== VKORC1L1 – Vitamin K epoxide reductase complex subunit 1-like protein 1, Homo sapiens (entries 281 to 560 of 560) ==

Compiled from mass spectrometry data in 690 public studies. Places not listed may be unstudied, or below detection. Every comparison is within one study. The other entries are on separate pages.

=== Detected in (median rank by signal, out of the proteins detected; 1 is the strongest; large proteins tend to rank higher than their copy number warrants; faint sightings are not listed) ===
  EGI-1 cells: no. 3100 of 5800 (1 study)
  pancreatic cancer cell lines: no. 2400 of 3500 (1 study)
  1321N1 cells: no. 4300 of 11000 (1 study)
  mature monocyte-derived dendritic cells (Homo sapiens with human herpesvirus 2): no. 2500 of 3800 (1 study)
  A375 cells: no. 3200 of 6000 (10 studies, middle half 2500 to 3700)
  liver sinusoidal endothelial cells: no. 3400 of 6800 (1 study)
  pluripotent stem cell-derived neurons: no. 2600 of 4100 (1 study)
  cerebellum: no. 2600 of 3900 (1 study)
  cancer-associated fibroblasts: no. 3400 of 6700 (2 studies, 3000 to 3700)
  OV81.2 cells: no. 3500 of 7200 (1 study)
  HCCLM3 cells: no. 3200 of 5800 (1 study)
  ES-2 cells: no. 2900 of 4800 (1 study)
  SK-MEL-147 cells: no. 3700 of 8000 (1 study)
  chronic lymphocytic leukemia cells: no. 2600 of 4000 (2 studies, 2600 to 2700)
  PLB-985 cells: no. 3200 of 5900 (1 study)
  AML blasts: no. 3200 of 5800 (2 studies, 2900 to 3400)
  ML-2 cells: no. 3200 of 5800 (1 study)
  skin organoid epidermis: no. 3500 of 7100 (1 study)
  exocrine pancreas parenchyma: no. 3200 of 5900 (1 study)
  brain microvascular endothelial cells: no. 3000 of 5100 (4 studies, 2800 to 3300)
  head and neck squamous cell carcinoma tumor: no. 4000 of 9200 (1 study)
  medulloblastoma tumor: no. 3800 of 8300 (1 study)
  OPM-2 cells: no. 3800 of 8100 (1 study)
  monocyte-derived mature dendritic cells: no. 2600 of 3900 (1 study)
  pericytes (Homo sapiens with Human immunodeficiency virus 1 with Severe acute respiratory syndrome coronavirus 2): no. 3400 of 6500 (1 study)
  monocyte-derived mature dendritic cells (Homo sapiens with Human alphaherpesvirus 2): no. 2600 of 3900 (1 study)
  RKO cells: no. 3300 of 5900 (3 studies, 1500 to 5000)
  NCI-H23 cells: no. 3300 of 6100 (2 studies, 2200 to 4400)
  Caco-2 cells (Homo sapiens with Severe acute respiratory syndrome coronavirus 2): no. 3100 of 5200 (3 studies, 2900 to 4600)
  T cells: no. 2800 of 4400 (3 studies, 1700 to 3700)
  lung tumor: no. 3200 of 5700 (2 studies, 3200 to 3300)
  U937 cells: no. 3300 of 5800 (5 studies, 2300 to 4400)
  midbrain organoids: no. 3400 of 6300 (1 study)
  Kasumi-1 cells: no. 3100 of 5200 (2 studies, 2600 to 3600)
  heart left ventricle: no. 3500 of 6800 (2 studies, 3100 to 4000)
  WM239A cells: no. 3600 of 7200 (1 study)
  tumor pericytes: no. 3200 of 5600 (1 study)
  U251 cells: no. 3500 of 6600 (2 studies, 3000 to 4000)
  enteroids: no. 3400 of 6300 (1 study)
  Calu-3 cells: no. 3700 of 7400 (2 studies, 3200 to 4300)
  AML cells: no. 3400 of 6000 (3 studies, 2300 to 3400)
  pericytes (Homo sapiens with Severe acute respiratory syndrome coronavirus 2): no. 3500 of 6500 (1 study)
  cervical squamous cell carcinoma cells: no. 3500 of 6300 (1 study)
  KMS-34 cells: no. 3000 of 4700 (1 study)
  cerebral cortex: no. 3400 of 6100 (2 studies, 2400 to 4500)
  MDA-MB-468 cells: no. 4600 of 11000 (1 study)
  Huh7 cells (Homo sapiens with MERS coronavirus): no. 3600 of 6900 (1 study)
  osteosarcoma cells: no. 3700 of 7100 (1 study)
  MFM223 and MDA-MB-231 cells: no. 3700 of 6900 (1 study)
  DKFZ-BT66 cells: no. 3300 of 5700 (1 study)
  LPS141 cells: no. 3600 of 6600 (1 study)
  lung microvascular endothelial cells: no. 3000 of 4600 (1 study)
  Caco-2 cells: no. 3100 of 4900 (4 studies, 1400 to 4700)
  dermal lymphatic endothelial cells: no. 3000 of 4600 (1 study)
  NIH:OVCAR-3 cells: no. 3100 of 4900 (1 study)
  PNT1A cells: no. 3200 of 5300 (1 study)
  umbilical vein endothelial cells: no. 3300 of 5600 (2 studies, 3300 to 3400)
  medulloblastoma: no. 3900 of 7700 (2 studies, 3800 to 4000)
  colon mucosa: no. 3100 of 4900 (1 study)
  heart: no. 2900 of 4200 (1 study)
  Huh7 xenograft tumor (Homo sapiens with Mus musculus): no. 3000 of 4400 (1 study)
  SW1463 cells: no. 4100 of 8600 (1 study)
  pancreatic stroma: no. 3300 of 5300 (1 study)
  peripheral blood AML blasts: no. 3300 of 5500 (1 study)
  HEK293A cells: no. 3000 of 4400 (1 study)
  OVCAR-8 cells: no. 3600 of 6300 (2 studies, 3200 to 3900)
  induced neurons: no. 3700 of 6800 (4 studies, 1700 to 4000)
  prostate cancer cells: no. 4100 of 8400 (2 studies, 2600 to 5600)
  articular chondrocytes: no. 3800 of 7200 (1 study)
  AGS cells: no. 3300 of 5300 (3 studies, 2400 to 3400)
  LM2 cells: no. 3900 of 7400 (1 study)
  KG-1a cells: no. 3500 of 6000 (1 study)
  bone marrow mesenchymal stem cells: no. 3900 of 7100 (1 study)
  intestinal epithelial cell monolayers: no. 3400 of 5500 (1 study)
  interventricular septum: no. 3400 of 5400 (1 study)
  PEO1 cells: no. 3700 of 6300 (1 study)
  cardiac organoids: no. 3300 of 5000 (2 studies, 2100 to 4400)
  pleura: no. 3500 of 5500 (1 study)
  perirhinal cortex: no. 3300 of 4900 (1 study)
  SIG-M5 cells: no. 3600 of 5800 (1 study)
  ARPE-19 cells: no. 3800 of 6600 (2 studies, 2400 to 5200)
  kidney: no. 3100 of 4500 (1 study)
  Mono-Mac-6 cells: no. 3600 of 6000 (1 study)
  OCI-AML2 cells: no. 3700 of 6100 (1 study)
  UM-UC-3 cells: no. 3400 of 5200 (1 study)
  SU.86.86 cells: no. 4200 of 7900 (1 study)
  foreskin fibroblasts: no. 4100 of 7200 (1 study)
  U1 cells (Homo sapiens with Human immunodeficiency virus 1): no. 3900 of 6400 (1 study)
  A549 cells (Homo sapiens with Human adenovirus C serotype 5): no. 3600 of 5600 (1 study)
  A549-ACE2 cells: no. 3600 of 5700 (1 study)
  OECM-1 cells: no. 3900 of 6700 (1 study)
  embryonic stem cells: no. 4100 of 7200 (5 studies, 2400 to 5600)
  pancreatic tumor: no. 4400 of 8200 (2 studies, 4200 to 4700)
  kidney tubular epithelial cells: no. 4700 of 9200 (1 study)
  cancer cell lines: no. 4100 of 6900 (2 studies, 3200 to 4900)
  DKFZ-BT40 cells: no. 3700 of 5600 (1 study)
  A-498 cells: no. 4200 of 7400 (1 study)
  HPNE cells: no. 3500 of 4900 (1 study)
  AsPC-1 cells: no. 4000 of 6700 (1 study)
  liver spheroids: no. 3800 of 5900 (1 study)
  BT-20 cells: no. 3800 of 6000 (2 studies, 2400 to 5300)
  PL-21 cells: no. 3800 of 5700 (1 study)
  RC-K8 cells: no. 4400 of 7800 (1 study)
  pelvis: no. 3700 of 5400 (1 study)
  vertebra: no. 3800 of 5700 (1 study)
  T47D cells: no. 3900 of 5900 (3 studies, 2200 to 4100)
  BT-549 cells: no. 4200 of 7000 (1 study)
  embryoid bodies: no. 4300 of 7200 (1 study)
  MDA-MB-231-LM2 cells: no. 3800 of 5600 (1 study)
  EOL-1 cells: no. 3900 of 5900 (1 study)
  fibroblasts (Homo sapiens with human cytomegalovirus): no. 4100 of 6600 (1 study)
  HEL cells: no. 3800 of 5500 (1 study)
  HFFF-TERT fibroblasts (Homo sapiens with Human betaherpesvirus 5): no. 4000 of 6200 (1 study)
  iPSC-derived cardiac cells: no. 4200 of 6800 (1 study)
  A549-ACE2 cells (Homo sapiens with Severe acute respiratory syndrome-related coronavirus): no. 3900 of 5700 (1 study)
  HEL92.1.7 cells: no. 4000 of 5800 (1 study)
  OCI-AML5 cells: no. 4000 of 5900 (1 study)
  GSC456 glioblastoma stem cells: no. 4400 of 7000 (1 study)
  K029A cells: no. 4200 of 6300 (1 study)
  HFFF-TERT fibroblasts (Homo sapiens with Vaccinia virus): no. 4500 of 6900 (2 studies, 3600 to 5300)
  LS1034 cells: no. 4800 of 7900 (1 study)
  HEK293 Flp-In cells: no. 4900 of 8400 (1 study)
  LS180 cells: no. 5600 of 11000 (1 study)
  giant cell tumor of bone cells: no. 4500 of 7000 (1 study)
  organotypic epidermis: no. 4400 of 6700 (1 study)
  iPSC-derived astrocytes (Homo sapiens with JC polyomavirus): no. 4700 of 7600 (1 study)
  kidney cortex: no. 4300 of 6200 (1 study)
  hTERT RPE-1 cells: no. 4800 of 7800 (2 studies, 4700 to 4900)
  HFFF-TERT fibroblasts: no. 4500 of 6900 (2 studies, 3600 to 5400)
  NCI-H1568 cells: no. 4700 of 7200 (1 study)
  prefrontal cortex: no. 5200 of 8500 (1 study)
  NALM-6 cells: no. 5100 of 8100 (1 study)
  COR-L24 cells: no. 5300 of 8500 (1 study)
  NCI-H929 cells: no. 5400 of 8500 (1 study)
  EA.hy926 cells: no. 5200 of 7900 (2 studies, 4400 to 6000)
  KYSE-270 cells: no. 5500 of 8300 (1 study)
  lentoid bodies: no. 5600 of 8700 (1 study)
  KBM-7 cells: no. 5300 of 7500 (1 study)
  SK-MEL-28 cells: no. 6300 of 11000 (1 study)
  lymphoma cell lines: no. 6000 of 9100 (1 study)

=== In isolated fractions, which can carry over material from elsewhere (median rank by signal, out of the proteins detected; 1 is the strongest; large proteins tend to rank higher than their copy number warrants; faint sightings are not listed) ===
  adipocytes, mitochondria: no. 180 of 2000 (1 study)
  adipocytes, extracellular vesicles: no. 140 of 920 (1 study)
  SK-N-BE(2)-C cells, plasma membrane: no. 370 of 4900 (1 study)
  SH-SY5Y cells, plasma membrane: no. 420 of 4600 (1 study)
  lung adenocarcinoma cell lines, membranes: no. 320 of 2200 (1 study)
  SHEP21N cells, membranes: no. 400 of 3200 (1 study)
  Kelly cells, plasma membrane: no. 490 of 3400 (1 study)
  NB-EBC1 cells, plasma membrane: no. 610 of 5000 (1 study)
  K562 cells, mitochondria insoluble fraction: no. 470 of 2700 (1 study)
  NGP cells, plasma membrane: no. 690 of 5500 (1 study)
  lung, extracellular vesicles: no. 460 of 1800 (1 study)
  IMR-5 cells, plasma membrane: no. 740 of 4500 (1 study)
  HEK293T cells, mitochondria: no. 590 of 2900 (1 study)
  K562 cells, mitochondria soluble fraction: no. 640 of 2200 (1 study)
  IMR-90 cells, soluble fraction: no. 1200 of 7100 (1 study)
  P493-6 cells, membranes: no. 810 of 2700 (1 study)
  U2OS cells, mitochondrial membranes: no. 960 of 3600 (1 study)
  NLF cells, plasma membrane: no. 1100 of 4300 (1 study)
  glioblastoma cells, mitochondria-associated membranes: no. 1400 of 7500 (1 study)
  neuroblastoma xenograft, plasma membrane: no. 1100 of 4300 (1 study)
  induced pluripotent stem cells, mitochondria-enriched membranes: no. 980 of 3300 (1 study)
  SK-N-AS cells, plasma membrane: no. 1200 of 4400 (1 study)
  iPSC-derived cardiac fibroblast matrix, decellularized extracellular matrix: no. 1400 of 5700 (1 study)
  HEK293 cells, mitochondria: no. 1700 of 7000 (2 studies)

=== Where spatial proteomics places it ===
  endoplasmic reticulum: Flp-In 293 cells, MRC-5 cells, fibroblasts, U2OS cells, liver, SGBS adipocytes, THP-1 cells, iNeurons, A549 cells

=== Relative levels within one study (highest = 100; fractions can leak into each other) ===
  HCC70 cells 100, HCC1187 cells 95, SK-BR-3 cells 83, HCC1954 cells 77, down to HCC1937 cells 48
  SUM149PT cells 100, HCC1419 cells 77, MCF7 cells 65, CAL-51 cells 59, down to HCC38 cells 51
  hepatocytes 100, hepatic stellate cells 58, liver sinusoidal endothelial cells 31, Kupffer cells 13
  HL-60 cells 100, NB4 cells 80, SET-2 cells 72, KG-1 cells 71, down to HEL92.1.7 cells 24
  SK-MEL-3 cells 100, SH-4 cells 97, RPMI-7951 cells 77, G-361 cells 70, down to A375 cells 37
  COG-LL-394h cells 100, COG-LL-355h cells 83, MHH-CALL-4 cells 65, PEER cells 62, down to A3 cells 25
  SU.86.86 cells 100, COR-L24 cells 65, KYSE-270 cells 40, TT cells 39
  adipocytes 100, white adipose tissue 69, stromal vascular fraction 48
  PLC/PRF/5 cells 100, SNU-182 cells 86, SNU-387 cells 85, HepG2 cells 70, down to Huh7 cells 36
  MCF7 cells 100, NCI-H1975 cells 85, BLM cells 56, A431 cells 56, down to SK-MEL-147 cells 32
  Panc 10.05 cells 100, PANC-1 cells 19, MIA PaCa-2 cells 12, AsPC-1 cells 12, down to SW1990 cells 2
  PLC/PRF/5 cells 100, SNU-182 cells 87, SNU-387 cells 84, HepG2 cells 70, down to PH5CM-LTb1 cells 12
  GIN31 cells 100, astrocytes 63, GIN8 cells 54, GIN28 cells 43
  GIN31 cells membranes 100, GIN8 cells membranes 47, astrocytes membranes 39, GIN28 cells membranes 36
  CaOV3 cells 100, KURAMOCHI cells 94, OVSAHO cells 83, A2780 cells 79, down to SK-OV-3 cells 34
  fractions of neural stem cells: nucleus 100, whole 80, cytosol 45
  fractions of MDA-MB-231 cells: motile vesicles 100, large extracellular vesicles 95, blebbisomes 73, small extracellular vesicles 5

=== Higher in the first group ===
  osteogenic induction for 14 days vs growth medium (day 0), mock control cells, in human ASC/TERT1 adipose-derived mesenchymal stem cells carrying an empty vector: 3.3-fold (n=3)
  adipogenic differentiation (14 days) vs undifferentiated, in human bone marrow-derived mesenchymal stromal cells expanded in culture: 2.4-fold (n=5)
  ancestral SARS-CoV-2 (3 days) vs not infected, in human Calu-3 lung adenocarcinoma cells: 1.4-fold (n=3)
  alpha variant SARS-CoV-2 (7 days) vs not infected, in human Calu-3 lung adenocarcinoma cells: 1.3-fold (n=3)
  cortical organoids (IDMA medium) vs undifferentiated iPSCs, in 10-week cortical organoids differentiated from human induced pluripotent stem cells vs human induced pluripotent stem cells (UCLiOO017-A-1 line): quantified only in IDMA organoid (n=3)
  cortical organoids (BrainPhys medium) vs undifferentiated iPSCs, in 10-week cortical organoids differentiated from human induced pluripotent stem cells vs human induced pluripotent stem cells (UCLiOO017-A-1 line): quantified only in BrainPhys organoid (n=3)
  Torin plus ATR inhibitor vs Torin alone, in cultured human cells (FamC set): 1.4-fold (n=4)
  rosiglitazone vs solvent control, in adipocytes differentiated in culture from stromal vascular fraction cells of human subcutaneous adipose tissue: 9.1-fold (n=7)
  MG132 vs DMSO in cysteine-free medium, in human HEK293T cells: 2.1-fold (n=4)
  MLN4924 vs DMSO in cysteine-free medium, in human HEK293T cells: 1.9-fold (n=4)
  narciclasine (24 h) vs DMSO, in human HMC3 microglial cells: 2-fold (n=3)
  Torin2 (24 h) vs DMSO, in human HMC3 microglial cells: 2.1-fold (n=3)
  replicative senescent vs proliferative, both ATP-supplemented, in NP-40-insoluble fraction of human IMR90 lung fibroblasts: 1.6-fold (n=4)
  day 10 vs day 0 of neuronal differentiation, in H9 human embryonic stem cells differentiating into induced neurons by NGN2 induction: 1.3-fold (n=2)
  day 12 vs day 0 of neuronal differentiation, in H9 human embryonic stem cells differentiating into induced neurons by NGN2 induction: 1.4-fold (n=2)
  9 days of differentiation vs undifferentiated iPSCs, in human iPSC-derived NGN2-induced glial-free excitatory neurons (igNeurons) differentiated from iPSCs: 2-fold (n=3)
  day 40 neurons vs undifferentiated iPSCs, in human iPSC-derived NGN2-induced glial-free excitatory neurons (igNeurons) differentiated from iPSCs: 1.8-fold (n=3)
  day 60 vs day 5 of maturation, wild type, in human iPSC-derived cardiomyocytes: quantified only in WT day 60 flat (n=3)
  day 7 of neuronal differentiation vs undifferentiated iPSCs, in human KOLF2.1J iPSCs differentiated into neurons in culture: 1.6-fold (n=5)
  day 10 of neuronal differentiation vs undifferentiated iPSCs, in human KOLF2.1J iPSCs differentiated into neurons in culture: 2-fold (n=5)
  day 14 of neuronal differentiation vs undifferentiated iPSCs, in human KOLF2.1J iPSCs differentiated into neurons in culture: 2.2-fold (n=5)
  day 21 of neuronal differentiation vs undifferentiated iPSCs, in human KOLF2.1J iPSCs differentiated into neurons in culture: 2.4-fold (n=5)
  day 28 of neuronal differentiation vs undifferentiated iPSCs, in human KOLF2.1J iPSCs differentiated into neurons in culture: 2.3-fold (n=5)
  day 5 vs day 3 of doxycycline-induced NGN3 differentiation, in human NGN3-inducible iPSC-derived neurons (NGN3m line) differentiated in culture: 2-fold (n=3)
  day 4 of differentiation vs day 0 iPSCs, in human Ff-I01 iPSCs differentiated into hepatocyte-like cells in 2D culture: 2.8-fold (n=2)
  day 7 of differentiation vs day 0 iPSCs, in human Ff-I01 iPSCs differentiated into hepatocyte-like cells in 2D culture: 3.5-fold (n=3)
  day 9 of differentiation vs day 0 iPSCs, in human Ff-I01 iPSCs differentiated into hepatocyte-like cells in 2D culture: 3-fold (n=3)
  day 11 of differentiation vs day 0 iPSCs, in human Ff-I01 iPSCs differentiated into hepatocyte-like cells in 2D culture: 3.6-fold (n=3); this study has 3 more such comparisons
  RMC-7977 (168 h) vs DMSO, in human PANC-1 pancreatic cancer cells: 1.5-fold (n=3)
  day 59 duct-like organoids vs day 13 pancreatic progenitors, in pancreatic cells differentiated in vitro from human embryonic stem cell line HUES8: 1.3-fold (n=3)
  5 uM brequinar (7 days) vs DMSO, in human PaTu-8902 pancreatic cancer cells: 1.4-fold (n=3)
  10 µM TBBPA vs DMSO (8 days), in in vitro differentiated human SGBS adipocytes: 1.6-fold (n=4)
  differentiated vs undifferentiated, wild type, in human SH-SY5Y neuroblastoma cells: 1.8-fold (n=3)
  2 days after wounding vs 1 day after wounding, in full-thickness skin biopsies from leg wounds of healthy older adults: 3.8-fold (n=14)
  7 days after wounding vs 1 day after wounding, in full-thickness skin biopsies from leg wounds of healthy older adults: 1.9-fold (n=14)
  abrocitinib 4 weeks vs before treatment, lesional skin, in skin tape strips from adults with moderate-to-severe atopic dermatitis, abrocitinib arm: 1.7-fold (n=11)
  PMA-differentiated M0 macrophages vs undifferentiated THP-1 monocytes, in PMA-differentiated human THP-1 macrophages vs human THP-1 cells: 2.2-fold (n=3)
  CPSF6 knockdown vs non-silencing control, both at 39 °C, in human U-2 OS osteosarcoma cells: 2.1-fold (n=4)
  DON vs untreated, in human U937 promonocytic cells: 1.5-fold (n=3)
  DON plus prostratin vs untreated, in human U937 promonocytic cells: 1.5-fold (n=3)

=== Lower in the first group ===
  ITM2B knockdown vs control, in migrasomes purified from human 786-O renal carcinoma cells: 1.6-fold (n=3)
  HIV-1 and SARS-CoV-2 co-infection vs mock, in primary human brain astrocytes cultured from healthy cortical tissue: 1.3-fold (n=3)
  triple-negative breast tumor vs matched adjacent non-tumor tissue, in surgically resected breast tissue from patients with triple-negative breast cancer: 1.7-fold (n=9)
  SARS-CoV-2 infection vs mock, both vehicle-treated, in primary normal human bronchial epithelial cells (NHBE) grown in culture: 2.6-fold (n=6)
  hESC-macrophage engraftment vs no macrophages, day 3, in engineered cardiac microtissues from human embryonic stem cell-derived cardiomyocytes and fibroblasts: 1.9-fold (n=7)
  Torin vs DMSO, in cultured human cells (FamC set): 1.4-fold (n=4)
  FBL knockdown vs scrambled control, 96 h, in cultured human cells: 1.5-fold (n=3)
  120 days of differentiation vs undifferentiated stem cells, in human neocortex-derived neuroepithelial stem cell cultures: 1.9-fold (n=2)
  erdafitinib-resistant vs parental, in human JMSU1 bladder cancer cells: 1.7-fold (n=3)
  hepatocellular carcinoma tumor vs adjacent non-tumor tissue, in liver tissue from patients with hepatocellular carcinoma: 1.7-fold (n=124)
  cisplatin-resistant vs cisplatin-sensitive, in human MDA-MB-231 triple-negative breast cancer cells: 1.6-fold (n=3)
  baicalein vs control, both stimulated with TGF-β1, in human MRC-5 lung fibroblast cells: 1.7-fold (n=3)
  temozolomide for 6 days vs untreated, in human U251 glioblastoma cells under continuous temozolomide treatment: 3.9-fold (n=5)
  temozolomide for 10 days vs untreated, in human U251 glioblastoma cells under continuous temozolomide treatment: 2.2-fold (n=5)
  olaparib vs DMSO, both ARH3 knockout with 90 min H2O2, in chromatin fraction of human U2OS ARH3 knockout cells: 2.4-fold (n=4)

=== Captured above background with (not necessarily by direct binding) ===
  HA-SARS-CoV-2 NSP6 pull-down vs control pull-down, in anti-HA pull-downs from human A549 cells expressing HA-tagged viral proteins: 58-fold (n=4)
  calnexin-HA pull-down vs untagged-cell pull-down, mock-infected, in anti-HA pull-downs of ER-enriched post-mitochondrial fractions from human A549 cells: 3.7-fold (n=6)
  FLAG-PLIN5 pull-down vs FLAG-β-Gal pull-down, in anti-FLAG pull-downs from human AC16 cardiomyocytes: quantified only in PLIN5 wt IP (n=3)
  FLAG-PLIN5(Δ461-463) pull-down vs FLAG-β-Gal pull-down, in anti-FLAG pull-downs from human AC16 cardiomyocytes: quantified only in PLIN5 Δ461-463 IP (n=3)
  x-alk-IAA probe with UV vs DMSO vehicle, in neutravidin pull-downs of clicked probe-labeled proteins from human epithelial cancer cells: 4.8-fold (n=4)
  x-alk-IAA probe with UV vs without UV, in neutravidin pull-downs of clicked probe-labeled proteins from human epithelial cancer cells: 3.9-fold (n=4)
  x-alk-TA probe with UV vs without UV, in neutravidin pull-downs of clicked probe-labeled proteins from human epithelial cancer cells: 5.7-fold (n=4)
  SLC6A8 wild-type pull-down vs GFP alone, in Strep-Tactin pull-downs from human HEK293 Jump-In cells expressing Strep-HA tagged bait: quantified only in SLC6A8 WT (n=2)
  ZDHHC7(L57G) vs wild-type ZDHHC7, both labelled with 20-Bz probe, in probe-labelled, click-enriched proteins from human HEK293T cells overexpressing ZDHHC7: quantified only in L57G mutant (n=4)
  ARL6IP1 homodimer (V1-ARL6IP1/V2-ARL6IP1) pull-down vs Venus control, in GFP-Trap pull-downs from human HEK293T cells transiently expressing split-Venus constructs: quantified only in ARL6IP1 homodimer (n=3)
  FAM134B BiCAP pull-down vs control vector pull-down, both with Torin 1, in anti-GFP BiCAP pull-downs from human HEK293T cells co-expressing V1 and V2 constructs: quantified only in FAM134B Torin (n=3)
  EMC1-myc (Bpa variants) pull-down vs empty vector control, in anti-myc pull-downs from human HEK293T cells: 5.3-fold (n=4)
  ER-tag anti-HA IP vs control-tag IP, in human HEK293T cells expressing EMC3-mScarlet epitope-tag constructs: quantified only in ER IP (n=3)
  Flag-UBL3 pull-down vs Flag empty vector, in anti-FLAG pull-downs from human MDA-MB-231 cells: quantified only in Flag-UBL3 (n=3)
  Flag-UBL3 pull-down vs Flag-UBL3 C113/114A mutant pull-down, in anti-FLAG pull-downs from human MDA-MB-231 cells: quantified only in Flag-UBL3 (n=3)
  673A-MA probe pull-down vs DMSO no-probe control, in streptavidin pull-downs from human cells with doxycycline-induced NRAS Q61R expression after 14 days of senescence induction: 11-fold (n=4)
  ZDHHC20(Y181G) vs wild-type ZDHHC20, both labelled with 18-Bz probe, in probe-labelled, click-enriched proteins from human PANC-1 cells overexpressing ZDHHC20: quantified only in Y181G mutant (n=4)
  endocytosed biotinylated capture vs control capture, hypoxia, in streptavidin pull-downs from patient-derived glioblastoma culture U3047MG: quantified only in Endocytosed hypoxia (n=3)
  HILPDA-TurboID pull-down vs NES-TurboID pull-down, in streptavidin pull-downs from human RCC4 clear cell renal carcinoma cells expressing TurboID fusions: quantified only in HILPDA bait (n=2)
  OB-b3 probe (1 µM) vs null probe (20 µM), in biotin-azide Neutravidin pull-downs of photo-crosslinked probe-labelled proteins from human SJSA-1 cells: quantified only in OB-b3 probe (n=4)
  OP-1 probe (10 µM) vs null probe (20 µM), in biotin-azide Neutravidin pull-downs of photo-crosslinked probe-labelled proteins from human SJSA-1 cells: quantified only in OP-1 probe (n=4)
  PP-2 probe (5 µM) vs null probe (20 µM), in biotin-azide Neutravidin pull-downs of photo-crosslinked probe-labelled proteins from human SJSA-1 cells: quantified only in PP-2 probe (n=4)
  OB-b3 probe vs parent compound OB-b alone, in streptavidin-type (NeutrAvidin) enrichment of probe-labelled proteins from human SJSA-1 cells: quantified only in probe (n=4)
  probe PP-2 vs parent compound without probe, in biotin-neutravidin enrichments of photo-crosslinked, clicked proteins from human SJSA-1 osteosarcoma cells: quantified only in probe (n=4)
  NS4A BioID vs negative control, in BioID proximity-labelled proteins from human T-REx HEK293 cells: 14-fold (n=4)
  NS4B BioID vs negative control, in BioID proximity-labelled proteins from human T-REx HEK293 cells: 7.8-fold (n=4)
  Cav-1 pull-down vs IgG isotype control pull-down, in anti-Cav-1 pull-downs from human XG-21 myeloma cells vs anti-IgG isotype control pull-downs from human XG-21 myeloma cells: quantified only in Cav-1 IP (n=5)

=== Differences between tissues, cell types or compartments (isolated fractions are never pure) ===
  primary adipocytes vs stromal vascular fraction, in Homo sapiens: 2-fold higher (n=7)
  blood outgrowth endothelial cells vs umbilical vein endothelial cells, both untreated, in Homo sapiens: 2.2-fold higher (n=3)
  membrane/organelle fraction vs cytosol, resting cells, in Homo sapiens CD4+ T cells: 3.2-fold higher (n=3)
  isolated cerebral vessels vs bulk cortical tissue, in cortical brain tissue of healthy adult humans: 3.7-fold higher (n=4)
  fibroblasts vs embryonic stem cells, in Homo sapiens: 1.7-fold higher (n=3)
  foreskin fibroblasts vs H9 embryonic stem cells, in Homo sapiens: 1.5-fold higher (n=3)
  nuclear vs cytoplasmic fraction, mock-infected, in Homo sapiens foreskin fibroblasts: 3.3-fold lower (n=3)
  HBMEC/ciB vs hCMEC/D3 plasma membrane, in Homo sapiens plasma membrane: 1.5-fold lower (n=3)
  KURAMOCHI vs NIHOVCAR3 cells, in Homo sapiens: 2-fold higher (n=6)
  liver sinusoidal endothelial cells vs hepatocytes, in Homo sapiens: 3.2-fold lower (n=3)
  MoVes vs small EVs, in extracellular vesicles from human MDA-MB-231 breast cancer cells: 19-fold higher (n=3)
  nucleus vs cytosol, in human neural stem cells: 2.1-fold higher (n=4)
  hSYN1::dTomato+ neurons vs SOX2::EGFP+ progenitors at day 120, in Homo sapiens: 1.5-fold higher (n=3)
  ductal organoids vs exocrine tissue, in Homo sapiens: 3.1-fold lower (n=2)
  skull vs pelvis, in Homo sapiens: 2.3-fold lower (n=15)
  fibroblast-like synoviocytes vs mesenchymal stromal cells, in Homo sapiens: 1.6-fold lower (n=5)